TG 16:0_18:1_25:1

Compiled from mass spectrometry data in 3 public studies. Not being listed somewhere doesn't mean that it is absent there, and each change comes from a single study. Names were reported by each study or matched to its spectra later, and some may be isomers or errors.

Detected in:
MIA PaCa-2 cells (Homo sapiens); 1 study
PANC-1 cells (Homo sapiens); 1 study
white adipose tissue (Homo sapiens); 1 study
mPDAC1 cells (Mus musculus); 1 study
pancreatic cancer cells (Mus musculus); 1 study

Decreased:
alpha-eleostearic acid (50 uM, 24 h) vs vehicle, in RPMI [mouse pancreatic ductal adenocarcinoma mPDAC1 cells cultured in RPMI]: 3.6x (n=3)
lipid-depleted vs lipid-replete serum, in RPMI [KrasG12D; Trp53-null mouse pancreatic ductal adenocarcinoma cells (mPDAC1) cultured in RPMI-1640]: 9.8x (n=3)
lipid-depleted vs lipid-replete serum, in TIFM [KrasG12D; Trp53-null mouse pancreatic ductal adenocarcinoma cells (mPDAC1) cultured in TIFM]: 3x (n=3)
arginine supplementation (1.149 mM) vs none, in TIFM with lipid-replete serum [KrasG12D; Trp53-null mouse pancreatic ductal adenocarcinoma cells (mPDAC1) cultured in TIFM supplemented with 1.149 mM arginine vs KrasG12D; Trp53-null mouse pancreatic ductal adenocarcinoma cells (mPDAC1) cultured in TIFM]: 3.7x (n=3)